V5GJA3 (Putative peritrophic membrane chitin binding protein), Ixodes ricinus

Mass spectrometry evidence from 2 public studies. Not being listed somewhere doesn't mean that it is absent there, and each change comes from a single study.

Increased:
* midgut of adult female Ixodes ricinus ticks; 1 day of feeding vs unfed: quantified only in 1 day fed (n=3)
* midgut of adult female Ixodes ricinus ticks; 3 days of feeding vs unfed: quantified only in 3 days fed (n=3)
* midgut of adult female Ixodes ricinus ticks; 5 days of feeding vs unfed: quantified only in 5 days fed (n=3)
* midgut of adult female Ixodes ricinus ticks; 4 days after detachment vs unfed: quantified only in 4 days after detach (n=3); this study has 2 more such comparisons
* midgut of Ixodes ricinus nymphs; blood feeding vs serum feeding: 5.2× (n=3)